== LTV1 Protein LTV1 homolog, Sus scrofa ==

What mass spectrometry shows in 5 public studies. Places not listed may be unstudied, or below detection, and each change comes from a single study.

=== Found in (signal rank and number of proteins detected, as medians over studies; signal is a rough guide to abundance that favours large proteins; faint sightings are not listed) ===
- oocytes  rank 800 of 1700 (1 study)
- pancreatic ductal organoids  rank 3800 of 8300 (1 study)
- pancreas  rank 3900 of 6500 (2 studies, 3600 to 4300)
- anterior pituitary cells  rank 4000 of 6400 (1 study)